PARP1 (Poly [ADP-ribose] polymerase), Sus scrofa

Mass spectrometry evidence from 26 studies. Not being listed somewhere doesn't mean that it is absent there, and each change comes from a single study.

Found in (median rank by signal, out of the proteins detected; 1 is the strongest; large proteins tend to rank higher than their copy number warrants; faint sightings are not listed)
granulosa cells	no. 160 of 3700 (2 studies, 55 to 270)
peripheral blood mononuclear cells	no. 150 of 2800 (1 study)
anterior pituitary cells	no. 540 of 6400 (1 study)
artery	no. 390 of 2100 (1 study)
right ventricle	no. 660 of 5000 (1 study)
pituitary gland	no. 790 of 6400 (1 study)
pancreas	no. 810 of 6500 (2 studies, 460 to 1200)
pancreatic ductal organoids	no. 1000 of 8300 (1 study)
right atrium	no. 820 of 5200 (1 study)
cerebral cortex	no. 780 of 4600 (1 study)
left atrium	no. 920 of 5200 (1 study)
lung	no. 1000 of 6100 (1 study)
left ventricle	no. 910 of 5000 (1 study)
heart left ventricle	no. 730 of 2400 (2 studies, 570 to 890)
proximal colon	no. 1000 of 3500 (1 study)
breast	no. 810 of 2200 (1 study)
cecum	no. 1000 of 3500 (1 study)
endometrium	no. 1300 of 5100 (1 study)
liver	no. 1500 of 5600 (1 study)
jejunum	no. 1200 of 3500 (1 study)
airway leukocytes	no. 1100 of 2400 (1 study)
lung	no. 1100 of 2800 (2 studies, 280 to 2000)
vocal fold	no. 890 of 1600 (1 study)
kidney	no. 1300 of 3300 (1 study)
ileum	no. 1300 of 3300 (1 study)
lung lower lobe	no. 1300 of 3200 (1 study)
lung upper lobe	no. 1300 of 2900 (1 study)
longissimus dorsi muscle	no. 1700 of 5100 (1 study)
small intestine submucosa	no. 870 of 1300 (1 study)
distal colon	no. 1500 of 3200 (1 study)
caudate nucleus	no. 2000 of 5100 (1 study)
IPEC-J2 cells	no. 1400 of 2000 (1 study)
skeletal muscle	no. 1800 of 3000 (1 study)
duodenum	no. 2300 of 3500 (1 study)

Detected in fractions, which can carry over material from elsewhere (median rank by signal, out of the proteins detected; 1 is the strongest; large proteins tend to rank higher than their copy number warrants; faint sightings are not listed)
artery, decellularized extracellular matrix	no. 390 of 2400 (1 study)

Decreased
longissimus dorsi muscle of small-body Lijiang pigs | 6 months vs 0 months old, small-body Lijiang pigs | 1.7× (n=3)